## PER63 (Peroxidase 63) in Arabidopsis thaliana

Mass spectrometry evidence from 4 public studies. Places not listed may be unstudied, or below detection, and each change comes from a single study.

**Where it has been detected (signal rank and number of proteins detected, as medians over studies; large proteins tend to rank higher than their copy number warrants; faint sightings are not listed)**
- leaf — #1800 of 4300 (1 study)
- whole plant — #4200 of 10000 (1 study)

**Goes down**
- ciaf1-1 mutant vs wild type Col-0 [leaves of mature rosette of Arabidopsis thaliana]: 1.3-fold (n=2)
- cold acclimation vs non-acclimated [apoplastic cell wall-associated proteins extracted with CaCl2 from rosettes of Arabidopsis thaliana accession Col-0]: 2.1-fold (n=4)